# Metallo-beta-lactamase family protein (PP_0052), Pseudomonas putida

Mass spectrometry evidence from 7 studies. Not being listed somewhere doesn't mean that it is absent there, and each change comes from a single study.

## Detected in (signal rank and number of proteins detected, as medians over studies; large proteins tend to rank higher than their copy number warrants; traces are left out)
• cultured cells; #1100 of 2000 (6 studies, 600 to 1400)

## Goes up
• 24 h vs 8 h in deepwell plates [Pseudomonas putida KT2440 engineered strain 2595]: 6.8× (n=3)
• 48 h vs 8 h in deepwell plates [Pseudomonas putida KT2440 engineered strain 2595]: 7.6× (n=3)
• 48 h vs 8 h in tubes [Pseudomonas putida KT2440 engineered strain 2595]: 3.1× (n=3)

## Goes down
• L-malate added to D-alanine vs D-alanine alone [engineered Pseudomonas putida KT2440 strain grown in M9 minimal medium]: 10× (n=3)
• 50 uM PQQ vs DMSO, start-phase culture [Pseudomonas putida KT2440 cells]: 2× (n=4)